# Mus musculus EF-hand domain-containing family member B (Efhb) [Q8CDU5]

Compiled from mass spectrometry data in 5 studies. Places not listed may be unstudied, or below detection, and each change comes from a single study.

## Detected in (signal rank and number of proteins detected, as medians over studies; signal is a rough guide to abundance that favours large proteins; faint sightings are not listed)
* sperm  no. 1100 of 4600 (2 studies, 490 to 1700)
* testis  no. 2500 of 5100 (2 studies, 1000 to 4000)
* round spermatids  no. 3600 of 7000 (1 study)

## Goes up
* sorted male germ cells from mouse testis | early diplotene vs late pachytene spermatocytes | 2.4× (n=3)